Mus musculus Mllt3, Protein AF-9

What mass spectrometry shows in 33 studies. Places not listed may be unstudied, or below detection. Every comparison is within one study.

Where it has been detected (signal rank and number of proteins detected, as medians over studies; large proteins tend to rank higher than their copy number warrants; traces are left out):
- IMG microglial cells [rank 1200 of 8100 (1 study)]
- anterior presomitic mesoderm [rank 3100 of 7500 (1 study)]
- embryonic cerebral cortex [rank 2600 of 5300 (1 study)]
- lymph node T cells [rank 3000 of 7000 (1 study)]
- posterior presomitic mesoderm [rank 3200 of 7400 (1 study)]
- somites [rank 3700 of 7500 (1 study)]
- hematopoietic progenitor cells [rank 3500 of 6600 (1 study)]
- naive CD8+ T cells [rank 2900 of 4300 (1 study)]
- Th2 cells [rank 3800 of 7200 (2 studies, 3700 to 3800)]
- CD4+ T cells [rank 3800 of 7100 (6 studies, 3200 to 4100)]
- NIH-3T3 cells [rank 3400 of 5700 (1 study)]
- T cells [rank 3900 of 6100 (1 study)]
- Hepa 1-6 cells [rank 4400 of 7800 (1 study)]
- CD8+ T cells [rank 4400 of 7500 (2 studies, 4200 to 4700)]
- colon epithelial cells [rank 5100 of 7700 (1 study)]
- embryonic fibroblasts [rank 6000 of 8800 (1 study)]

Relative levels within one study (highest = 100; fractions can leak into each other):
- fractions of neural stem cells: nucleus 100, whole 46, cytosol 34

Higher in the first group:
- anti-CD40 + IL-4 (40 h) vs naive — B cells purified from lymph nodes of adult C57BL/6 mice — 2x (n=3)
- anti-IgM + anti-CD40 + IL-4 (40 h) vs naive — B cells purified from lymph nodes of adult C57BL/6 mice — 2.9x (n=3)
- anti-IgM + IL-4 (40 h) vs naive — B cells purified from lymph nodes of adult C57BL/6 mice — 3.8x (n=3)
- PD184352 (2 uM) vs no inhibitor, both GP33-stimulated for 24 h — CD8 T cells sorted from lymph nodes of P14 TCR-transgenic mice after in vitro peptide stimulation — 1.8x (n=3)
- LPS (24 h) vs untreated, in wild type cells — immortalized adult-derived mouse microglial (IMG) cells — 1.7x (n=3)
- LPS (24 h) vs untreated, in Kdm5b knockout cells — immortalized adult-derived mouse microglial (IMG) cells — 1.6x (n=3)
- LPS (100 ng/ml, 24 h) vs untrained — macrophages differentiated in culture from mouse Hoxb8 progenitors with M-CSF — 2.2x (n=4)
- poly(I:C) (10 µg/ml, 24 h) vs untrained — macrophages differentiated in culture from mouse Hoxb8 progenitors with M-CSF — 2.6x (n=4)
- osmotic stress (sucrose 450 mosm/L, 24 h) vs control medium, both mock transfected — mouse embryonic fibroblast (MEF) cells — 2.2x (n=5)
- osmotic stress (sucrose 450 mosm/L, 24 h) vs control medium, both Bpgm knockdown — mouse embryonic fibroblast (MEF) cells — 2.6x (n=5)

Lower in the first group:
- TLR9 ligand added vs none, in wild-type B cells stimulated with anti-IgM and anti-CD40 — splenic CD23+ B cells from mice, purified and stimulated in vitro — 1.4x (n=4)
- TLR9 ligand added vs none, in Rock1 knockout B cells stimulated with anti-IgM and anti-CD40 — splenic CD23+ B cells from mice, purified and stimulated in vitro — 1.4x (n=4)
- Slc6a6 (TauT) knockout vs wild type — Lin-negative leukemia stem cells sorted from spleens of leukemic mice — 2.1x (n=5)
- zygotene vs leptotene spermatocytes — sorted male germ cells from mouse testis — 2.5x (n=3)
- pathogenic Th2 (TSLP + anti-GITR) vs classical Th2 polarisation, in HDAC1 knockout cells — in vitro polarised CD4+ T cells from spleen and lymph nodes of mice — 1.3x (n=4)

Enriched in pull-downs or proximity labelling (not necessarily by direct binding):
- TAF3 reader-BASU pull-down vs nuclear BASU alone — streptavidin pull-downs of nuclear lysates from mouse embryonic stem cells expressing BASU-tagged constructs — quantified only in TAF3 reader (n=4)

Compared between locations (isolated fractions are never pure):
- nucleus vs whole cell input — mouse neural stem cells — 2.1x higher (n=4)
- nucleus vs cytosol — mouse neural stem cells — 2.6x higher (n=4)

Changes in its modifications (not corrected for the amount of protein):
- S302 phosphorylation (A2AM29): 32 °C vs 37 °C, both in 350 mOsm/l medium — quiescent primary lung fibroblasts from mice, grown to confluence in culture — 3x lower (n=2)
- S302 phosphorylation (A2AM29): norepinephrine (30 min) vs untreated — isolated pancreatic islets of mice — 1.6x lower (n=3)
- S484 phosphorylation (A2AM29): 72 h of epiblast-like cell induction vs untreated — mouse embryonic stem cells (E14TG2a) differentiated towards epiblast-like cells — 2.2x lower (n=4)
- S484 phosphorylation (A2AM29): day 3 vs day 1 after plating, Erk1 R84H — mouse NIH3T3 cell clones stably expressing human Erk1 — 1.6x lower (n=3)